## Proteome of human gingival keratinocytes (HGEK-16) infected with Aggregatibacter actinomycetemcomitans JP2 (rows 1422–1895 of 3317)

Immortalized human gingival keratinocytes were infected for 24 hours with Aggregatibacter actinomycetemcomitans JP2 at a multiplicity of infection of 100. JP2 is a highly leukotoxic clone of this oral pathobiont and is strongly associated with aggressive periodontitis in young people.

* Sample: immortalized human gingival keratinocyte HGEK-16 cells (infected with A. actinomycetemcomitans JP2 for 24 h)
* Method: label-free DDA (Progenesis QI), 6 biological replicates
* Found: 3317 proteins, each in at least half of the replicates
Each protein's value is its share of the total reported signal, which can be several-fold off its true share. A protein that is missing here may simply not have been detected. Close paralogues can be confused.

| gene | organism | amount (ppm) |
| --- | --- | --- |
| ATP5IF1 | Homo sapiens | 52 |
| TRIP13 | Homo sapiens | 52 |
| DCTPP1 | Homo sapiens | 51 |
| IK | Homo sapiens | 51 |
| CTPS1 | Homo sapiens | 51 |
| SNX1 | Homo sapiens | 51 |
| MRPL4 | Homo sapiens | 51 |
| AP2M1 | Homo sapiens | 51 |
| MAT2B | Homo sapiens | 51 |
| SLC25A11 | Homo sapiens | 51 |
| SMU1 | Homo sapiens | 51 |
| SEC22B | Homo sapiens | 51 |
| GM2A | Homo sapiens | 51 |
| CRIP2 | Homo sapiens | 51 |
| PPP1R7 | Homo sapiens | 51 |
| CTSZ | Homo sapiens | 51 |
| UNC45A | Homo sapiens | 51 |
| PCK2 | Homo sapiens | 51 |
| CPSF6 | Homo sapiens | 50 |
| LSM1 | Homo sapiens | 50 |
| TMED7 | Homo sapiens | 50 |
| FBXO2 | Homo sapiens | 50 |
| CCAR2 | Homo sapiens | 50 |
| AFG3L2 | Homo sapiens | 50 |
| TRMT112 | Homo sapiens | 50 |
| IPO9 | Homo sapiens | 50 |
| DNAJC7 | Homo sapiens | 50 |
| PPL | Homo sapiens | 50 |
| SMC3 | Homo sapiens | 49 |
| TIMM8A | Homo sapiens | 49 |
| BST2 | Homo sapiens | 49 |
| CA2 | Homo sapiens | 49 |
| MYDGF | Homo sapiens | 49 |
| ZC3HAV1 | Homo sapiens | 49 |
| PSMD14 | Homo sapiens | 49 |
| CISD1 | Homo sapiens | 49 |
| NDUFA5 | Homo sapiens | 49 |
| UBA2 | Homo sapiens | 49 |
| NOP2 | Homo sapiens | 49 |
| ASPH | Homo sapiens | 49 |
| NUP43 | Homo sapiens | 49 |
| GNA13 | Homo sapiens | 49 |
| TTN | Homo sapiens | 48 |
| DERA | Homo sapiens | 48 |
| RPA1 | Homo sapiens | 48 |
| CLPTM1 | Homo sapiens | 48 |
| RPL31 | Homo sapiens | 48 |
| PMPCB | Homo sapiens | 48 |
| PLOD1 | Homo sapiens | 48 |
| CSTF3 | Homo sapiens | 48 |
| RBM17 | Homo sapiens | 48 |
| TXN2 | Homo sapiens | 48 |
| ABI1 | Homo sapiens | 48 |
| HSBP1 | Homo sapiens | 47 |
| PSMD5 | Homo sapiens | 47 |
| RFC2 | Homo sapiens | 47 |
| AP1M1 | Homo sapiens | 47 |
| PRPF40A | Homo sapiens | 47 |
| WASHC2C/WASHC2A | Homo sapiens | 47 |
| DGKA | Homo sapiens | 47 |
| KRT13 | Homo sapiens | 47 |
| TXLNA | Homo sapiens | 47 |
| HDGFL2 | Homo sapiens | 47 |
| DYNLL2 | Homo sapiens | 47 |
| APEH | Homo sapiens | 47 |
| PPP1CB | Homo sapiens | 47 |
| NDUFB10 | Homo sapiens | 47 |
| NUP133 | Homo sapiens | 47 |
| ATP6V1H | Homo sapiens | 47 |
| FAM129A | Homo sapiens | 47 |
| ATAD1 | Homo sapiens | 47 |
| PAPSS1 | Homo sapiens | 46 |
| FERMT1 | Homo sapiens | 46 |
| LSM8 | Homo sapiens | 46 |
| RRM1 | Homo sapiens | 46 |
| UFD1 | Homo sapiens | 46 |
| ALDH16A1 | Homo sapiens | 46 |
| NDUFB11 | Homo sapiens | 46 |
| GLS | Homo sapiens | 46 |
| NUP85 | Homo sapiens | 46 |
| CHTOP | Homo sapiens | 46 |
| SMC2 | Homo sapiens | 46 |
| TRMT10C | Homo sapiens | 45 |
| SEC14L2 | Homo sapiens | 45 |
| UMPS | Homo sapiens | 45 |
| ECHDC3 | Homo sapiens | 45 |
| CHMP1A | Homo sapiens | 45 |
| NUMA1 | Homo sapiens | 45 |
| OGA | Homo sapiens | 45 |
| JUNB | Homo sapiens | 45 |
| PGM2 | Homo sapiens | 45 |
| F3 | Homo sapiens | 45 |
| CISD2 | Homo sapiens | 45 |
| TM9SF3 | Homo sapiens | 45 |
| PYCR1 | Homo sapiens | 45 |
| rpsS | Aggregatibacter actinomycetemcomitans | 44 |
| GGH | Homo sapiens | 44 |
| ERGIC1 | Homo sapiens | 44 |
| UBE2K | Homo sapiens | 44 |
| PPIH | Homo sapiens | 44 |
| EIF2AK2 | Homo sapiens | 44 |
| SNX6 | Homo sapiens | 44 |
| ZNF326 | Homo sapiens | 44 |
| PCYT1A | Homo sapiens | 44 |
| SRP68 | Homo sapiens | 44 |
| HP1BP3 | Homo sapiens | 44 |
| PRPF4 | Homo sapiens | 44 |
| SCPEP1 | Homo sapiens | 44 |
| PCNP | Homo sapiens | 44 |
| STT3B | Homo sapiens | 44 |
| IARS2 | Homo sapiens | 44 |
| SON | Homo sapiens | 44 |
| SEC63 | Homo sapiens | 44 |
| CKAP5 | Homo sapiens | 44 |
| ATP6V1E1 | Homo sapiens | 44 |
| rpsJ | Aggregatibacter actinomycetemcomitans | 44 |
| TRA2B | Homo sapiens | 44 |
| SNCG | Homo sapiens | 44 |
| ALG5 | Homo sapiens | 43 |
| UBE2C | Homo sapiens | 43 |
| CCAR1 | Homo sapiens | 43 |
| FKBP8 | Homo sapiens | 43 |
| SNRPB2 | Homo sapiens | 43 |
| NDUFA9 | Homo sapiens | 43 |
| PPIF | Homo sapiens | 43 |
| COPS2 | Homo sapiens | 43 |
| SEPTIN8 | Homo sapiens | 43 |
| BACC1 | Homo sapiens | 43 |
| RAB32 | Homo sapiens | 43 |
| MYG1 | Homo sapiens | 43 |
| PSMB3 | Homo sapiens | 43 |
| SHMT1 | Homo sapiens | 43 |
| MSLN | Homo sapiens | 43 |
| NNT | Homo sapiens | 43 |
| MYO1E | Homo sapiens | 43 |
| NHP2 | Homo sapiens | 43 |
| NDUFV2 | Homo sapiens | 43 |
| CD46 | Homo sapiens | 43 |
| RAB35 | Homo sapiens | 43 |
| APOE | Homo sapiens | 42 |
| CTBP1 | Homo sapiens | 42 |
| FTSJ3 | Homo sapiens | 42 |
| SRPRB | Homo sapiens | 42 |
| EPS8L2 | Homo sapiens | 42 |
| NDUFS3 | Homo sapiens | 42 |
| ERAP1 | Homo sapiens | 42 |
| NCBP1 | Homo sapiens | 42 |
| ISOC1 | Homo sapiens | 42 |
| GSK3B | Homo sapiens | 42 |
| HIBADH | Homo sapiens | 42 |
| NCSTN | Homo sapiens | 42 |
| RALA | Homo sapiens | 42 |
| MXRA7 | Homo sapiens | 42 |
| ATP6AP2 | Homo sapiens | 42 |
| PFAS | Homo sapiens | 42 |
| SNRPB/SNRPN | Homo sapiens | 42 |
| CHD4 | Homo sapiens | 42 |
| CSNK2A2 | Homo sapiens | 42 |
| PMPCA | Homo sapiens | 42 |
| PPME1 | Homo sapiens | 42 |
| SEPTIN10 | Homo sapiens | 42 |
| UFL1 | Homo sapiens | 42 |
| MTREX | Homo sapiens | 42 |
| FLOT2 | Homo sapiens | 41 |
| PLAA | Homo sapiens | 41 |
| ZNF638 | Homo sapiens | 41 |
| SEC24C | Homo sapiens | 41 |
| DNASE2 | Homo sapiens | 41 |
| TYMP | Homo sapiens | 41 |
| NDUFS7 | Homo sapiens | 41 |
| NXN | Homo sapiens | 41 |
| C1orf123 | Homo sapiens | 41 |
| COMMD3 | Homo sapiens | 41 |
| PTK7 | Homo sapiens | 41 |
| LRPAP1 | Homo sapiens | 41 |
| CBFB | Homo sapiens | 41 |
| RAB3GAP2 | Homo sapiens | 41 |
| RRAS2 | Homo sapiens | 41 |
| GPX1 | Homo sapiens | 40 |
| PSAP | Homo sapiens | 40 |
| EPB41L2 | Homo sapiens | 40 |
| HOMER3 | Homo sapiens | 40 |
| EBNA1BP2 | Homo sapiens | 40 |
| VDAC3 | Homo sapiens | 40 |
| PFKM | Homo sapiens | 40 |
| TRIP10 | Homo sapiens | 40 |
| SMARCC2 | Homo sapiens | 40 |
| GTPBP4 | Homo sapiens | 40 |
| SHTN1 | Homo sapiens | 40 |
| PAIP1 | Homo sapiens | 40 |
| NDUFA10 | Homo sapiens | 40 |
| OSBP | Homo sapiens | 40 |
| FXN | Homo sapiens | 40 |
| RANBP2 | Homo sapiens | 40 |
| UQCRQ | Homo sapiens | 39 |
| ACT75_05985 | Aggregatibacter actinomycetemcomitans | 39 |
| NDUFS4 | Homo sapiens | 39 |
| SDC1 | Homo sapiens | 39 |
| FAM120A | Homo sapiens | 39 |
| NLN | Homo sapiens | 39 |
| PITHD1 | Homo sapiens | 39 |
| PGP | Homo sapiens | 39 |
| TXNRD1 | Homo sapiens | 39 |
| AP3B1/AP3B2 | Homo sapiens | 39 |
| RMDN1 | Homo sapiens | 39 |
| TOP2A | Homo sapiens | 39 |
| PI4K2A | Homo sapiens | 39 |
| DTD1 | Homo sapiens | 39 |
| PAFAH1B3 | Homo sapiens | 39 |
| RRAS | Homo sapiens | 39 |
| DAZAP1 | Homo sapiens | 39 |
| NDRG3 | Homo sapiens | 39 |
| NUP160 | Homo sapiens | 39 |
| METAP1 | Homo sapiens | 39 |
| MKI67 | Homo sapiens | 39 |
| PICALM | Homo sapiens | 39 |
| PDLIM7 | Homo sapiens | 39 |
| TSFM | Homo sapiens | 38 |
| WDR77 | Homo sapiens | 38 |
| RTKN | Homo sapiens | 38 |
| CRABP2 | Homo sapiens | 38 |
| EMC1 | Homo sapiens | 38 |
| ARPC5 | Homo sapiens | 38 |
| SLC25A4 | Homo sapiens | 38 |
| UPP1 | Homo sapiens | 38 |
| UBE2G1 | Homo sapiens | 38 |
| ADJ80_01790 | Aggregatibacter actinomycetemcomitans | 38 |
| PC | Homo sapiens | 38 |
| FN1 | Homo sapiens | 38 |
| CD2BP2 | Homo sapiens | 38 |
| PPP4R1 | Homo sapiens | 38 |
| BAX | Homo sapiens | 38 |
| POLR2C | Homo sapiens | 37 |
| MOB1A/MOB1B | Homo sapiens | 37 |
| GIGYF2 | Homo sapiens | 37 |
| PPIE | Homo sapiens | 37 |
| RNF114 | Homo sapiens | 37 |
| FIP1L1 | Homo sapiens | 37 |
| WDR5 | Homo sapiens | 37 |
| NCKAP1 | Homo sapiens | 37 |
| IGF2R | Homo sapiens | 37 |
| SMARCE1 | Homo sapiens | 37 |
| CD109 | Homo sapiens | 37 |
| DDX39A | Homo sapiens | 37 |
| CPOX | Homo sapiens | 37 |
| PACSIN3 | Homo sapiens | 37 |
| ATG3/KRT24 | Homo sapiens | 37 |
| TSG101 | Homo sapiens | 37 |
| LPP | Homo sapiens | 37 |
| NUP54 | Homo sapiens | 37 |
| CELF1 | Homo sapiens | 36 |
| QKI | Homo sapiens | 36 |
| PDCD4/SETX | Homo sapiens | 36 |
| MRI1 | Homo sapiens | 36 |
| AP2A1 | Homo sapiens | 36 |
| ST14 | Homo sapiens | 36 |
| ADJ80_07040 | Aggregatibacter actinomycetemcomitans | 36 |
| SEC23B | Homo sapiens | 36 |
| TOLLIP | Homo sapiens | 36 |
| UBXN7 | Homo sapiens | 36 |
| ENDOD1 | Homo sapiens | 36 |
| BLMH | Homo sapiens | 36 |
| MAP7D1 | Homo sapiens | 36 |
| COPS5 | Homo sapiens | 35 |
| SQLE | Homo sapiens | 35 |
| CCDC124 | Homo sapiens | 35 |
| MMUT | Homo sapiens | 35 |
| GNG5 | Homo sapiens | 35 |
| MRPS18B | Homo sapiens | 35 |
| NDUFB3 | Homo sapiens | 35 |
| NDUFB8 | Homo sapiens | 35 |
| TRMT6 | Homo sapiens | 35 |
| NDUFS2 | Homo sapiens | 35 |
| DAPK3 | Homo sapiens | 35 |
| GOLGA2 | Homo sapiens | 35 |
| PARVA | Homo sapiens | 35 |
| RAB9A | Homo sapiens | 35 |
| CALML5 | Homo sapiens | 35 |
| HEXA | Homo sapiens | 35 |
| SPINT1 | Homo sapiens | 35 |
| RFC5 | Homo sapiens | 35 |
| PRXL2A | Homo sapiens | 35 |
| SERPINB8 | Homo sapiens | 35 |
| CAVIN3 | Homo sapiens | 35 |
| DST | Homo sapiens | 35 |
| LYAR | Homo sapiens | 35 |
| LUZP1 | Homo sapiens | 35 |
| STX5 | Homo sapiens | 35 |
| ZFR | Homo sapiens | 34 |
| PDIA5 | Homo sapiens | 34 |
| SUCLG2 | Homo sapiens | 34 |
| SSSCA1 | Homo sapiens | 34 |
| GOLPH3 | Homo sapiens | 34 |
| MRPL45 | Homo sapiens | 34 |
| CDC5L | Homo sapiens | 34 |
| SNX12 | Homo sapiens | 34 |
| DAP3 | Homo sapiens | 34 |
| MAGOHB/MAGOH | Homo sapiens | 34 |
| SAP18 | Homo sapiens | 34 |
| NRDC | Homo sapiens | 34 |
| RPRD1A | Homo sapiens | 34 |
| NT5C3A | Homo sapiens | 34 |
| NAA10 | Homo sapiens | 34 |
| PPP5C | Homo sapiens | 34 |
| MVK | Homo sapiens | 33 |
| CSNK1A1 | Homo sapiens | 33 |
| MBOAT7 | Homo sapiens | 33 |
| ABCD3 | Homo sapiens | 33 |
| ILK | Homo sapiens | 33 |
| DDI2 | Homo sapiens | 33 |
| HIBCH | Homo sapiens | 33 |
| TIPRL | Homo sapiens | 33 |
| CFL2 | Homo sapiens | 33 |
| DRG1 | Homo sapiens | 33 |
| SH3GLB1 | Homo sapiens | 33 |
| HTRA1 | Homo sapiens | 33 |
| ARFGAP1 | Homo sapiens | 33 |
| DCTN4 | Homo sapiens | 33 |
| ASAH1 | Homo sapiens | 33 |
| PRKAR1A | Homo sapiens | 33 |
| DSG3 | Homo sapiens | 33 |
| TMBIM1 | Homo sapiens | 33 |
| VRK1 | Homo sapiens | 33 |
| YTHDF3 | Homo sapiens | 33 |
| CCDC6 | Homo sapiens | 33 |
| TMEM214 | Homo sapiens | 33 |
| NDUFA8 | Homo sapiens | 33 |
| RAB13 | Homo sapiens | 32 |
| RWDD1 | Homo sapiens | 32 |
| SEC11A | Homo sapiens | 32 |
| DDRGK1 | Homo sapiens | 32 |
| STX12 | Homo sapiens | 32 |
| SLC25A13 | Homo sapiens | 32 |
| SLC44A2 | Homo sapiens | 32 |
| NFKB2 | Homo sapiens | 32 |
| fusA | Aggregatibacter actinomycetemcomitans | 32 |
| SFXN3 | Homo sapiens | 32 |
| TBL1XR1 | Homo sapiens | 32 |
| RHAA1_04166 | Aggregatibacter actinomycetemcomitans | 32 |
| RBBP9 | Homo sapiens | 32 |
| RBM12 | Homo sapiens | 32 |
| ME1 | Homo sapiens | 32 |
| TM9SF4 | Homo sapiens | 32 |
| NUDCD1 | Homo sapiens | 32 |
| GATD3 | Homo sapiens | 32 |
| POLDIP2 | Homo sapiens | 32 |
| SYAP1 | Homo sapiens | 31 |
| RPS29 | Homo sapiens | 31 |
| WDR61 | Homo sapiens | 31 |
| LAMB1 | Homo sapiens | 31 |
| POLR1C | Homo sapiens | 31 |
| THOC3 | Homo sapiens | 31 |
| rpsR | Aggregatibacter actinomycetemcomitans | 31 |
| NAPRT | Homo sapiens | 31 |
| DDX42 | Homo sapiens | 31 |
| CSTF1 | Homo sapiens | 31 |
| MAP2K2 | Homo sapiens | 31 |
| OCIAD2 | Homo sapiens | 31 |
| AP3D1 | Homo sapiens | 31 |
| SNCA | Homo sapiens | 31 |
| USP7 | Homo sapiens | 31 |
| PPP3CA | Homo sapiens | 31 |
| MVD | Homo sapiens | 31 |
| LAMC1 | Homo sapiens | 31 |
| PTPN11 | Homo sapiens | 31 |
| GBA | Homo sapiens | 31 |
| KPNA1 | Homo sapiens | 31 |
| BAIAP2 | Homo sapiens | 30 |
| MRPL1 | Homo sapiens | 30 |
| RFC4 | Homo sapiens | 30 |
| MMAB | Homo sapiens | 30 |
| TMEM126A | Homo sapiens | 30 |
| PRKAB1/PRKAB2 | Homo sapiens | 30 |
| FAF1 | Homo sapiens | 30 |
| AK3 | Homo sapiens | 30 |
| DTYMK | Homo sapiens | 30 |
| GYS1 | Homo sapiens | 30 |
| C11orf68 | Homo sapiens | 30 |
| BCLAF1 | Homo sapiens | 30 |
| LNPK | Homo sapiens | 30 |
| UBE2R2 | Homo sapiens | 30 |
| TCERG1 | Homo sapiens | 30 |
| CPD | Homo sapiens | 30 |
| rplE | Aggregatibacter actinomycetemcomitans | 30 |
| SCC1398_0208155 | Aggregatibacter actinomycetemcomitans | 30 |
| TOMM22 | Homo sapiens | 30 |
| MRPS36 | Homo sapiens | 30 |
| MRPL13 | Homo sapiens | 30 |
| OAS2 | Homo sapiens | 30 |
| TES | Homo sapiens | 30 |
| HACD3 | Homo sapiens | 30 |
| TXNDC9 | Homo sapiens | 30 |
| hel | Aggregatibacter actinomycetemcomitans | 30 |
| SMC1A | Homo sapiens | 30 |
| PDCD10 | Homo sapiens | 30 |
| TSSC4 | Homo sapiens | 30 |
| WASHC3 | Homo sapiens | 30 |
| BROX | Homo sapiens | 30 |
| SUPT5H | Homo sapiens | 30 |
| SAR1B | Homo sapiens | 29 |
| SMARCA5 | Homo sapiens | 29 |
| LYST | Homo sapiens | 29 |
| AP3S1 | Homo sapiens | 29 |
| DCUN1D1 | Homo sapiens | 29 |
| PLRG1 | Homo sapiens | 29 |
| ELP1 | Homo sapiens | 29 |
| GNAI1 | Homo sapiens | 29 |
| DNAJC3 | Homo sapiens | 29 |
| POLR1D | Homo sapiens | 29 |
| NIPSNAP2 | Homo sapiens | 29 |
| PNPT1 | Homo sapiens | 29 |
| WDR12 | Homo sapiens | 29 |
| PLCB3 | Homo sapiens | 29 |
| LIPA | Homo sapiens | 29 |
| TIMM10 | Homo sapiens | 29 |
| GLDC | Homo sapiens | 29 |
| PLA2G4A | Homo sapiens | 29 |
| HBS1L | Homo sapiens | 29 |
| RALB | Homo sapiens | 29 |
| DLGAP4 | Homo sapiens | 29 |
| AK4 | Homo sapiens | 29 |
| PRPF6 | Homo sapiens | 28 |
| SEPTIN11 | Homo sapiens | 28 |
| PPID | Homo sapiens | 28 |
| BAG2 | Homo sapiens | 28 |
| NRBP1 | Homo sapiens | 28 |
| RAD50 | Homo sapiens | 28 |
| PDXDC1 | Homo sapiens | 28 |
| FDXR | Homo sapiens | 28 |
| CLPX | Homo sapiens | 28 |
| FECH | Homo sapiens | 28 |
| MCU | Homo sapiens | 28 |
| BOP1 | Homo sapiens | 28 |
| ACIN1 | Homo sapiens | 28 |
| C20orf27 | Homo sapiens | 28 |
| TPD52L1 | Homo sapiens | 28 |
| HDAC1 | Homo sapiens | 28 |
| ENAH | Homo sapiens | 28 |
| rplP | Aggregatibacter actinomycetemcomitans | 28 |
| POLR2A | Homo sapiens | 28 |
| rpsM | Aggregatibacter actinomycetemcomitans | 28 |
| RIDA | Homo sapiens | 28 |
| NT5DC1 | Homo sapiens | 28 |
| SLC20A2 | Homo sapiens | 28 |
| LIN7C | Homo sapiens | 28 |
| CD58 | Homo sapiens | 27 |
| NUP153 | Homo sapiens | 27 |
| MCCC2 | Homo sapiens | 27 |
| HGH1 | Homo sapiens | 27 |
| HERC4 | Homo sapiens | 27 |
| EXOSC10 | Homo sapiens | 27 |
| NAPG | Homo sapiens | 27 |
| AKAP2 | Homo sapiens | 27 |
| NUP205 | Homo sapiens | 27 |
| POLR1G | Homo sapiens | 27 |
| PPP1R12A | Homo sapiens | 27 |
| HSPBP1 | Homo sapiens | 27 |
| NCAPH | Homo sapiens | 27 |
| STK26 | Homo sapiens | 27 |
| GCLM | Homo sapiens | 27 |
| OPA1 | Homo sapiens | 27 |
| EIF2B3 | Homo sapiens | 27 |
| RAB31 | Homo sapiens | 27 |
| SEC23A | Homo sapiens | 27 |
| DARS2 | Homo sapiens | 27 |
| MMP14 | Homo sapiens | 27 |
| TMEM43 | Homo sapiens | 27 |
| S100P | Homo sapiens | 27 |
| INF2 | Homo sapiens | 27 |
| MYO1D | Homo sapiens | 27 |
| SMTN | Homo sapiens | 27 |
| TMA16 | Homo sapiens | 27 |
| ARGLU1 | Homo sapiens | 27 |
| CARM1 | Homo sapiens | 27 |